## Dynactin subunit 1 (DCTN1), Gallus gallus

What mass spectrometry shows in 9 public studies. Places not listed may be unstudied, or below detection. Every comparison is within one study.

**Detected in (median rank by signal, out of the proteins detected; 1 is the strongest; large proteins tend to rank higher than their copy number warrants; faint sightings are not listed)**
bursa of Fabricius (Gallus gallus with Reticuloendotheliosis virus) | rank 390 of 5600 (1 study)
egg yolk | rank 40 of 58 (1 study)
embryonic fibroblasts | rank 430 of 2300 (1 study)
brain | rank 730 of 6300 (1 study)
DT40 cells | rank 690 of 5100 (2 studies, 490 to 880)
chondrogenic micromass culture | rank 1100 of 5900 (1 study)
midbrain | rank 1800 of 5800 (1 study)
liver | rank 2000 of 5300 (1 study)

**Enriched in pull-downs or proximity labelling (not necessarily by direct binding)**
anti-GFP pull-down of PCM1-GFP vs IgG control pull-down, in STIL knockout cells [pull-downs of centriolar satellites from sucrose gradient fractions of chicken STIL knockout DT40 cells expressing PCM1-GFP]: 210-fold (n=4)